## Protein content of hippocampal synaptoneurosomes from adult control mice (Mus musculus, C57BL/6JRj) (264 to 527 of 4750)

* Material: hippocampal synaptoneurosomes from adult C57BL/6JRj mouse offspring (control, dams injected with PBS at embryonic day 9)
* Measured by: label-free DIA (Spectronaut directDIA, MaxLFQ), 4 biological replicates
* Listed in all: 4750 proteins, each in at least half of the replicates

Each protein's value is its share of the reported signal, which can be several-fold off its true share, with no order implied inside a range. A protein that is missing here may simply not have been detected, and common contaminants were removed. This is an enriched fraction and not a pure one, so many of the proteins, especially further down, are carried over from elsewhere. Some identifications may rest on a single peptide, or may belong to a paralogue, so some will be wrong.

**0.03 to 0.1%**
* Abat (4-aminobutyrate aminotransferase, mitochondrial) | annotated in: mitochondrion
* Acat1 (Acetyl-CoA acetyltransferase, mitochondrial) | annotated in: mitochondrion
* Acsl1 (Long-chain-fatty-acid--CoA ligase 1) | annotated in: mitochondrion and peroxisome
* Actbl2 (Beta-actin-like protein 2) | annotated in: cytoplasm and cytoskeleton
* Actr3 (Actin-related protein 3) | annotated in: cytoplasm and cytoskeleton
* Adam22 (Disintegrin and metalloproteinase domain-containing protein 22) | annotated in: cell membrane and cell projection
* Afg2a/Katnal2 (ATPase family gene 2 protein homolog A) | annotated in: cytoplasm and mitochondrion
* Afg3l2 (Mitochondrial inner membrane m-AAA protease component AFG3L2) | annotated in: mitochondrion
* Ahcyl1 (S-adenosylhomocysteine hydrolase-like protein 1) | annotated in: endoplasmic reticulum and cytoplasm
* Ahcyl2 (Putative adenosylhomocysteinase 3) | annotated in: cytoplasm and microsome
* Aifm1 (Apoptosis-inducing factor 1, mitochondrial) | annotated in: mitochondrion and cytoplasm
* Ak4 (Adenylate kinase 4, mitochondrial) | annotated in: mitochondrion
* Alb (Albumin) | annotated in: secreted
* Aldh2 (Aldehyde dehydrogenase, mitochondrial) | annotated in: mitochondrion
* Aldh5a1 (Succinate-semialdehyde dehydrogenase, mitochondrial) | annotated in: mitochondrion
* Aldoc (Fructose-bisphosphate aldolase C)
* Amph (Amphiphysin) | annotated in: cytoplasmic vesicle and secretory vesicle
* Anks1b (Ankyrin repeat and sterile alpha motif domain-containing protein 1B) | annotated in: cytoplasm and nucleus
* Ap2a2 (AP-2 complex subunit alpha-2) | annotated in: cell membrane and membrane
* Ap2s1 (AP-2 complex subunit sigma) | annotated in: cell membrane and membrane
* Apoo (MICOS complex subunit Mic26) | annotated in: mitochondrion and endoplasmic reticulum
* Arl8a (ADP-ribosylation factor-like protein 8A) | annotated in: late endosome membrane and lysosome
* Arl8b (ADP-ribosylation factor-like protein 8B) | annotated in: late endosome membrane and lysosome
* Arpc1a (Actin-related protein 2/3 complex subunit 1A) | annotated in: cytoplasm and cytoskeleton
* Arpc4 (Actin-related protein 2/3 complex subunit 4) | annotated in: cytoplasm and cytoskeleton
* Atp2b4 (Plasma membrane calcium-transporting ATPase 4) | annotated in: membrane and cell projection
* Atp5if1 (ATPase inhibitor, mitochondrial) | annotated in: mitochondrion
* Atp5mk (ATP synthase F(0) complex subunit k, mitochondrial) | annotated in: mitochondrion
* Atp6v0c (V-type proton ATPase 16 kDa proteolipid subunit c) | annotated in: cytoplasmic vesicle and clathrin-coated vesicle membrane
* Atp6v1c1 (V-type proton ATPase subunit C 1) | annotated in: cytoplasmic vesicle and secretory vesicle
* Atp6v1e1 (V-type proton ATPase subunit E 1) | annotated in: apical cell membrane and cytoplasmic vesicle
* Atp6v1h (V-type proton ATPase subunit H) | annotated in: cytoplasmic vesicle and clathrin-coated vesicle membrane
* Atp8a1 (Phospholipid-transporting ATPase IA) | annotated in: cytoplasmic vesicle and secretory vesicle
* Baiap2 (BAR/IMD domain-containing adapter protein 2) | annotated in: cytoplasm and membrane
* Bcas1 (Breast carcinoma-amplified sequence 1 homolog) | annotated in: cytoplasm
* Bin1 (Myc box-dependent-interacting protein 1) | annotated in: nucleus and cytoplasm
* Bsn (Protein bassoon) | annotated in: cytoplasm and presynaptic active zone
* C1qb (Complement C1q subcomponent subunit B) | annotated in: secreted and cell surface
* Ca2 (Carbonic anhydrase 2) | annotated in: cytoplasm and cell membrane
* Cacna2d1 (Voltage-dependent calcium channel subunit alpha-2/delta-1) | annotated in: membrane and cell membrane
* Cadm1 (Cell adhesion molecule 1) | annotated in: cell membrane and synaptic cell membrane
* Cadm3 (Cell adhesion molecule 3) | annotated in: cell membrane and cell junction
* Cadm4 (Cell adhesion molecule 4) | annotated in: membrane
* Cadps (Calcium-dependent secretion activator 1) | annotated in: synapse and cytoplasmic vesicle
* Calm1/Calm2/Calm3 (Calmodulin-1) | annotated in: cytoplasm and cytoskeleton
* Calr (Calreticulin) | annotated in: endoplasmic reticulum and cytoplasm
* Camk2d (Calcium/calmodulin-dependent protein kinase type II subunit delta) | annotated in: cell membrane and sarcolemma
* Cand1 (Cullin-associated NEDD8-dissociated protein 1) | annotated in: cytoplasm and nucleus
* Canx (Calnexin) | annotated in: endoplasmic reticulum and mitochondrion
* Capza2 (F-actin-capping protein subunit alpha-2)
* Capzb (F-actin-capping protein subunit beta) | annotated in: cytoplasm and cytoskeleton
* Cct3 (T-complex protein 1 subunit gamma) | annotated in: cytoplasm
* Cct4 (T-complex protein 1 subunit delta) | annotated in: cytoplasm and melanosome
* Cct6a (T-complex protein 1 subunit zeta) | annotated in: cytoplasm
* Cct8 (T-complex protein 1 subunit theta) | annotated in: cytoplasm and cytoskeleton
* Cdc42 (Cell division control protein 42 homolog) | annotated in: cell membrane and midbody
* Cdipt (CDP-diacylglycerol--inositol 3-phosphatidyltransferase) | annotated in: endoplasmic reticulum and cell membrane
* Cntnap1 (Contactin-associated protein 1) | annotated in: membrane and cell junction
* Coa3 (Cytochrome c oxidase assembly factor 3 homolog, mitochondrial) | annotated in: mitochondrion
* Coro1a (Coronin-1A) | annotated in: cytoplasm and cytoskeleton
* Cox6a1 (Cytochrome c oxidase subunit 6A1, mitochondrial) | annotated in: mitochondrion
* Cplx2 (Complexin-2) | annotated in: cytoplasm and cytosol
* Cspg5 (Chondroitin sulfate proteoglycan 5) | annotated in: cell membrane and synaptic cell membrane
* Ctbp1 (C-terminal-binding protein 1) | annotated in: cytoplasm and nucleus
* Ctnnb1 (Catenin beta-1) | annotated in: cytoplasm and nucleus
* Cttn (Src substrate cortactin) | annotated in: cytoplasm and cytoskeleton
* Cyb5r3 (NADH-cytochrome b5 reductase 3) | annotated in: endoplasmic reticulum and mitochondrion
* Dctn2 (Dynactin subunit 2) | annotated in: cytoplasm and cytoskeleton
* Dlg1 (Disks large homolog 1) | annotated in: cell membrane and basolateral cell membrane
* Dlg2 (Disks large homolog 2) | annotated in: cell membrane and postsynaptic density
* Dlg3 (Disks large homolog 3)
* Dnaja2 (DnaJ homolog subfamily A member 2) | annotated in: membrane
* Dnm1l (Dynamin-1-like protein) | annotated in: cytoplasm and cytosol
* Dnm3 (Dynamin-3) | annotated in: cytoplasm and cytoskeleton
* Dpp10 (Inactive dipeptidyl peptidase 10) | annotated in: cell membrane
* Dpp6 (A-type potassium channel modulatory protein DPP6) | annotated in: cell membrane
* Dpysl3 (Dihydropyrimidinase-related protein 3) | annotated in: cytoplasm and cell projection
* Dync1h1 (Cytoplasmic dynein 1 heavy chain 1) | annotated in: cytoplasm and cytoskeleton
* Dynll2 (Dynein light chain 2, cytoplasmic) | annotated in: cytoplasm and cytoskeleton
* Eef2 (Elongation factor 2) | annotated in: cytoplasm and nucleus
* Eno2 (Gamma-enolase) | annotated in: cytoplasm and cell membrane
* Epb41l1 (Band 4.1-like protein 1) | annotated in: cytoplasm and cytoskeleton
* Epb41l2 (Band 4.1-like protein 2) | annotated in: cytoplasm and cytoskeleton
* Epb41l3 (Band 4.1-like protein 3) | annotated in: cytoplasm and cytoskeleton
* Eps15l1 (Epidermal growth factor receptor substrate 15-like 1) | annotated in: cell membrane and nucleus
* Etfdh (Electron transfer flavoprotein-ubiquinone oxidoreductase, mitochondrial) | annotated in: mitochondrion
* Flot2 (Flotillin-2) | annotated in: cell membrane and membrane
* Gatd3 (Glutamine amidotransferase-like class 1 domain-containing protein 3, mitochondrial) | annotated in: mitochondrion
* Gda (Guanine deaminase)
* Gdi1 (Rab GDP dissociation inhibitor alpha) | annotated in: cytoplasm and Golgi
* Gja1 (Gap junction alpha-1 protein) | annotated in: cell membrane and cell junction
* Gk (Glycerol kinase) | annotated in: mitochondrion and nucleus
* Gls (Glutaminase kidney isoform, mitochondrial) | annotated in: mitochondrion and cytoplasm
* Gnai1 (Guanine nucleotide-binding protein G(i) subunit alpha-1) | annotated in: nucleus and cytoplasm
* Gnb3 (Guanine nucleotide-binding protein G(I)/G(S)/G(T) subunit beta-3)
* Gng7 (Guanine nucleotide-binding protein G(I)/G(S)/G(O) subunit gamma-7) | annotated in: cell membrane
* Gpcpd1 (Glycerophosphocholine phosphodiesterase GPCPD1) | annotated in: cytoplasm and cytosol
* Gphn (Gephyrin) | annotated in: postsynaptic cell membrane and cell membrane
* Gpi (Glucose-6-phosphate isomerase) | annotated in: cytoplasm and secreted
* Gpm6b (Neuronal membrane glycoprotein M6-b) | annotated in: membrane and cell membrane
* Gprin1 (G protein-regulated inducer of neurite outgrowth 1) | annotated in: cell membrane and cell projection
* Gria2 (Glutamate receptor 2) | annotated in: cell membrane and postsynaptic cell membrane
* Gria4 (Glutamate receptor 4) | annotated in: cell membrane and postsynaptic cell membrane
* Grin1 (Glutamate receptor ionotropic, NMDA 1) | annotated in: cell membrane and postsynaptic cell membrane
* H1-2 (Histone H1.2) | annotated in: nucleus and chromosome
* H2bc7/H2bc14/H2bc3/… (Histone H2B type 1-F/J/L) | annotated in: nucleus and chromosome
* Hadha (Trifunctional enzyme subunit alpha, mitochondrial) | annotated in: mitochondrion
* Hadhb (Trifunctional enzyme subunit beta, mitochondrial) | annotated in: mitochondrion and endoplasmic reticulum
* Hapln1 (Hyaluronan and proteoglycan link protein 1) | annotated in: secreted and extracellular space
* Homer1 (Homer protein homolog 1) | annotated in: cytoplasm and postsynaptic density
* Hsd17b10 (3-hydroxyacyl-CoA dehydrogenase type-2) | annotated in: mitochondrion
* Hsd17b4 (Peroxisomal multifunctional enzyme type 2) | annotated in: peroxisome
* Hsp90aa1 (Heat shock protein HSP 90-alpha) | annotated in: nucleus and cytoplasm
* Hspa12a (Heat shock 70 kDa protein 12A) | annotated in: cytoplasm and nucleus
* Hspa1b/Hspa1a (Heat shock 70 kDa protein 1B) | annotated in: cytoplasm and cytoskeleton
* Iars2 (Isoleucine--tRNA ligase, mitochondrial) | annotated in: mitochondrion
* Iqsec2 (IQ motif and SEC7 domain-containing protein 2) | annotated in: cytoplasm
* Kctd12 (BTB/POZ domain-containing protein KCTD12) | annotated in: presynaptic cell membrane and postsynaptic cell membrane
* Kif2a (Kinesin-like protein KIF2A) | annotated in: cytoplasm and cytoskeleton
* Lamc1 (Laminin subunit gamma-1) | annotated in: secreted and extracellular space
* Letm1 (Mitochondrial proton/calcium exchanger protein) | annotated in: mitochondrion
* Lin7a (Protein lin-7 homolog A) | annotated in: cell membrane and basolateral cell membrane
* Lrp1 (Prolow-density lipoprotein receptor-related protein 1) | annotated in: cell membrane and membrane
* Lrrc7 (Leucine-rich repeat-containing protein 7) | annotated in: cytoplasm and postsynaptic density
* Mag (Myelin-associated glycoprotein) | annotated in: cell membrane and membrane raft
* Maoa (Amine oxidase [flavin-containing] A) | annotated in: mitochondrion
* Map2k1 (Dual specificity mitogen-activated protein kinase kinase 1) | annotated in: cytoplasm and cytoskeleton
* Mcu (Calcium uniporter protein, mitochondrial) | annotated in: mitochondrion
* Mdm1 (Nuclear protein MDM1) | annotated in: nucleus and cytoplasm
* Mpp2 (MAGUK p55 subfamily member 2) | annotated in: cell projection and dendrite
* mt-Nd3 (NADH-ubiquinone oxidoreductase chain 3) | annotated in: mitochondrion
* Mtatp8 (ATP synthase F(0) complex subunit 8) | annotated in: mitochondrion
* Mtch1 (Mitochondrial carrier homolog 1) | annotated in: mitochondrion
* Mtnd4 (NADH-ubiquinone oxidoreductase chain 4) | annotated in: mitochondrion
* Myl6 (Myosin light polypeptide 6)
* Mylk (Myosin light chain kinase, smooth muscle) | annotated in: cytoplasm and cell projection
* Myo5a (Unconventional myosin-Va)
* Napa (Alpha-soluble NSF attachment protein) | annotated in: cell membrane
* Napb (Beta-soluble NSF attachment protein) | annotated in: membrane
* Napg (Gamma-soluble NSF attachment protein) | annotated in: membrane and Golgi
* Ncam2 (Neural cell adhesion molecule 2) | annotated in: cell membrane
* Ncan (Neurocan core protein) | annotated in: secreted
* Ncdn (Neurochondrin) | annotated in: cytoplasm and cytosol
* Ndrg3 (Protein NDRG3)
* Ndufa11 (NADH dehydrogenase [ubiquinone] 1 alpha subcomplex subunit 11) | annotated in: mitochondrion
* Ndufa12 (NADH dehydrogenase [ubiquinone] 1 alpha subcomplex subunit 12) | annotated in: mitochondrion
* Ndufa7 (NADH dehydrogenase [ubiquinone] 1 alpha subcomplex subunit 7) | annotated in: mitochondrion
* Ndufb10 (NADH dehydrogenase [ubiquinone] 1 beta subcomplex subunit 10) | annotated in: mitochondrion
* Ndufb5 (NADH dehydrogenase [ubiquinone] 1 beta subcomplex subunit 5, mitochondrial) | annotated in: mitochondrion
* Ndufb9 (NADH dehydrogenase [ubiquinone] 1 beta subcomplex subunit 9) | annotated in: mitochondrion
* Ndufs4 (NADH dehydrogenase [ubiquinone] iron-sulfur protein 4, mitochondrial) | annotated in: mitochondrion
* Ndufs5 (NADH dehydrogenase [ubiquinone] iron-sulfur protein 5) | annotated in: mitochondrion
* Ndufs8 (NADH dehydrogenase [ubiquinone] iron-sulfur protein 8, mitochondrial) | annotated in: mitochondrion
* Ndufv3 (NADH dehydrogenase [ubiquinone] flavoprotein 3, mitochondrial) | annotated in: mitochondrion
* Nefh (Neurofilament heavy polypeptide) | annotated in: cytoplasm and cytoskeleton
* Nherf1 (Na(+)/H(+) exchange regulatory cofactor NHE-RF1) | annotated in: cytoplasm and apical cell membrane
* Nlgn2 (Neuroligin-2) | annotated in: cell membrane and postsynaptic cell membrane
* Nme2 (Nucleoside diphosphate kinase B) | annotated in: cytoplasm and cell projection
* Nptxr (Neuronal pentraxin receptor) | annotated in: membrane
* Nrcam (Neuronal cell adhesion molecule) | annotated in: cell membrane and cell projection
* Nrxn1 (Neurexin-1) | annotated in: presynaptic cell membrane
* Nt5dc3 (5'-nucleotidase domain-containing protein 3)
* Ntm (Neurotrimin) | annotated in: cell membrane
* Ociad2 (OCIA domain-containing protein 2) | annotated in: endosome and mitochondrion
* Orai2 (Protein orai-2) | annotated in: cell membrane
* Pcbp3 (Poly(rC)-binding protein 3) | annotated in: cytoplasm
* Pccb (Propionyl-CoA carboxylase beta chain, mitochondrial) | annotated in: mitochondrion
* Pcsk1n (ProSAAS) | annotated in: secreted and Golgi
* Pde2a (cGMP-dependent 3',5'-cyclic phosphodiesterase) | annotated in: cytoplasm and mitochondrion
* Pdia3 (Protein disulfide-isomerase A3) | annotated in: endoplasmic reticulum and melanosome
* Pebp1 (Phosphatidylethanolamine-binding protein 1) | annotated in: cytoplasm
* Pfkl (ATP-dependent 6-phosphofructokinase, liver type) | annotated in: cytoplasm
* Pfkm (ATP-dependent 6-phosphofructokinase, muscle type) | annotated in: cytoplasm and cell projection
* Phgdh (D-3-phosphoglycerate dehydrogenase)
* Pi4ka (Phosphatidylinositol 4-kinase alpha) | annotated in: cytoplasm and cell membrane
* Picalm (Phosphatidylinositol-binding clathrin assembly protein) | annotated in: cell membrane and membrane
* Plec (Plectin) | annotated in: cytoplasm and cytoskeleton
* Plpp3 (Phospholipid phosphatase 3) | annotated in: cell membrane and basolateral cell membrane
* Ppia (Peptidyl-prolyl cis-trans isomerase A) | annotated in: cytoplasm and secreted
* Prdx1 (Peroxiredoxin-1) | annotated in: cytoplasm
* Prkaca (cAMP-dependent protein kinase catalytic subunit alpha) | annotated in: cytoplasm and cell membrane
* Prkar2a (cAMP-dependent protein kinase type II-alpha regulatory subunit) | annotated in: cytoplasm and cell membrane
* Prkar2b (cAMP-dependent protein kinase type II-beta regulatory subunit) | annotated in: cytoplasm and cell membrane
* Prkcg (Protein kinase C gamma type) | annotated in: cytoplasm and perinuclear region
* Prrt1 (Proline-rich transmembrane protein 1) | annotated in: cell membrane and synapse
* Prxl2a (Peroxiredoxin-like 2A) | annotated in: cytoplasm and secreted
* Ptprd (Receptor-type tyrosine-protein phosphatase delta) | annotated in: membrane
* Ptprz1 (Receptor-type tyrosine-protein phosphatase zeta) | annotated in: cell membrane and secreted
* Pura (Transcriptional activator protein Pur-alpha) | annotated in: nucleus
* Pygb (Glycogen phosphorylase, brain form)
* Rab10 (Ras-related protein Rab-10) | annotated in: cytoplasmic vesicle membrane and Golgi
* Rab21 (Ras-related protein Rab-21) | annotated in: endoplasmic reticulum and Golgi
* Rab2a (Ras-related protein Rab-2A) | annotated in: endoplasmic reticulum and melanosome
* Rab35 (Ras-related protein Rab-35) | annotated in: cell membrane and membrane
* Rab5a (Ras-related protein Rab-5A) | annotated in: cell membrane and early endosome membrane
* Rab5c (Ras-related protein Rab-5C) | annotated in: cell membrane and early endosome membrane
* Rab6b (Ras-related protein Rab-6B) | annotated in: Golgi and endoplasmic reticulum
* Rapgef4 (Rap guanine nucleotide exchange factor 4) | annotated in: cytoplasm and membrane
* Rdh14 (Retinol dehydrogenase 14)
* Rph3a (Rabphilin-3A) | annotated in: cytoplasmic vesicle and secretory vesicle
* Rpl10 (Large ribosomal subunit protein uL16) | annotated in: cytoplasm
* Rpl10a (Large ribosomal subunit protein uL1) | annotated in: cytoplasm
* Rpl12 (Large ribosomal subunit protein uL11) | annotated in: cytoplasm
* Rpl13 (Large ribosomal subunit protein eL13) | annotated in: cytoplasm
* Rpl15 (Large ribosomal subunit protein eL15) | annotated in: cytoplasm
* Rpl30 (Large ribosomal subunit protein eL30) | annotated in: cytoplasm
* Rpl7a (Large ribosomal subunit protein eL8) | annotated in: cytoplasm
* Rpl8 (Large ribosomal subunit protein uL2) | annotated in: cytoplasm
* Rplp0 (Large ribosomal subunit protein uL10) | annotated in: nucleus and cytoplasm
* Rps11 (Small ribosomal subunit protein uS17) | annotated in: cytoplasm and nucleus
* Rps14 (Small ribosomal subunit protein uS11) | annotated in: cytoplasm and nucleus
* Rps16 (Small ribosomal subunit protein uS9) | annotated in: cytoplasm and nucleus
* Rps18 (Small ribosomal subunit protein uS13) | annotated in: cytoplasm
* Rps20 (Small ribosomal subunit protein uS10) | annotated in: cytoplasm
* Rps25 (Small ribosomal subunit protein eS25) | annotated in: cytoplasm
* Rps3 (Small ribosomal subunit protein uS3) | annotated in: cytoplasm and nucleus
* Rps3a (Small ribosomal subunit protein eS1) | annotated in: cytoplasm and nucleus
* Rps4x (Small ribosomal subunit protein eS4) | annotated in: cytoplasm and nucleus
* Rps8 (Small ribosomal subunit protein eS8) | annotated in: cytoplasm and membrane
* Rps9 (Small ribosomal subunit protein uS4) | annotated in: cytoplasm and nucleus
* Rtn4 (Reticulon-4) | annotated in: endoplasmic reticulum and cell membrane
* Sacm1l (Phosphatidylinositol-3-phosphatase SAC1) | annotated in: endoplasmic reticulum and Golgi
* Sclt1 (Sodium channel and clathrin linker 1) | annotated in: cytoplasm and cytoskeleton
* Scn2a (Sodium channel protein type 2 subunit alpha) | annotated in: cell membrane
* Septin6 (Septin-6) | annotated in: cytoplasm and cytoskeleton
* Septin7 (Septin-7) | annotated in: cytoplasm and chromosome
* Septin8 (Septin-8) | annotated in: cytoplasm and cytoskeleton
* Sfxn1 (Sideroflexin-1) | annotated in: mitochondrion
* Sfxn5 (Sideroflexin-5) | annotated in: mitochondrion
* Sirpa (Tyrosine-protein phosphatase non-receptor type substrate 1) | annotated in: membrane
* Sirt2 (NAD-dependent protein deacetylase sirtuin-2) | annotated in: nucleus and cytoplasm
* Slc1a3 (Excitatory amino acid transporter 1) | annotated in: cell membrane
* Slc24a2 (Sodium/potassium/calcium exchanger 2) | annotated in: cell membrane
* Slc25a18 (Mitochondrial glutamate carrier 2) | annotated in: mitochondrion
* Slc44a2 (Choline transporter-like protein 2) | annotated in: cell membrane and mitochondrion
* Slc6a1 (Sodium- and chloride-dependent GABA transporter 1) | annotated in: cell membrane and presynapse
* Snap91 (Clathrin coat assembly protein AP180) | annotated in: cell membrane and membrane
* Sncb (Beta-synuclein) | annotated in: cytoplasm
* Sod1 (Superoxide dismutase [Cu-Zn]) | annotated in: cytoplasm and nucleus
* Src (Proto-oncogene tyrosine-protein kinase Src) | annotated in: cell membrane and mitochondrion
* Srcin1 (SRC kinase signaling inhibitor 1) | annotated in: cytoplasm and cytoskeleton
* Stxbp5 (Syntaxin-binding protein 5) | annotated in: cytoplasm and cell membrane
* Sv2b (Synaptic vesicle glycoprotein 2B) | annotated in: cytoplasmic vesicle and secretory vesicle
* Syne1 (Nesprin-1) | annotated in: nucleus and cytoplasm
* Syngap1 (Ras/Rap GTPase-activating protein SynGAP) | annotated in: membrane and synapse
* Tcp1 (T-complex protein 1 subunit alpha) | annotated in: cytoplasm and cytosol
* Timm50 (Mitochondrial import inner membrane translocase subunit TIM50) | annotated in: mitochondrion
* Timm9 (Mitochondrial import inner membrane translocase subunit Tim9) | annotated in: mitochondrion
* Tkt (Transketolase)
* Tmem11 (Transmembrane protein 11, mitochondrial) | annotated in: mitochondrion
* Tpm3 (Tropomyosin alpha-3 chain) | annotated in: cytoplasm and cytoskeleton
* Tppp (Tubulin polymerization-promoting protein) | annotated in: Golgi and cytoplasm
* Ttyh1 (Protein tweety homolog 1) | annotated in: cell membrane
* Tubb2b (Tubulin beta-2B chain) | annotated in: cytoplasm and cytoskeleton
* Uba1 (Ubiquitin-like modifier-activating enzyme 1) | annotated in: cytoplasm and mitochondrion
* Vamp2 (Vesicle-associated membrane protein 2) | annotated in: cytoplasmic vesicle and secretory vesicle
* Vapb (Vesicle-associated membrane protein-associated protein B) | annotated in: endoplasmic reticulum
* Vcan (Versican core protein) | annotated in: secreted and extracellular space
* Vcp (Transitional endoplasmic reticulum ATPase) | annotated in: cytoplasm and cytosol
* Vdac3 (Non-selective voltage-gated ion channel VDAC3) | annotated in: mitochondrion and membrane
* Wdr1 (WD repeat-containing protein 1) | annotated in: cytoplasm and cytoskeleton
* Wdr7 (WD repeat-containing protein 7)
* Yes1 (Tyrosine-protein kinase Yes) | annotated in: cell membrane and cytoplasm
* Ywhah (14-3-3 protein eta) | annotated in: cytoplasm